## PA14_29060 (Putative transcriptional regulator), Pseudomonas aeruginosa

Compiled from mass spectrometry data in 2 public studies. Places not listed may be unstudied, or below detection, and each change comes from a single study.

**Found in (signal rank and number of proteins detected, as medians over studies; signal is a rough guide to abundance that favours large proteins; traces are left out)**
- cultured cells: #2300 of 4400 (1 study)

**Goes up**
- Pseudomonas aeruginosa PA14 liquid cultures | 6 h vs 1 h of growth | 1.7x (n=4)

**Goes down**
- Pseudomonas aeruginosa UCBPP-PA14 cells in MOPS minimal medium | nutrient-replete growth vs 48 h nitrogen starvation | 3x (n=4)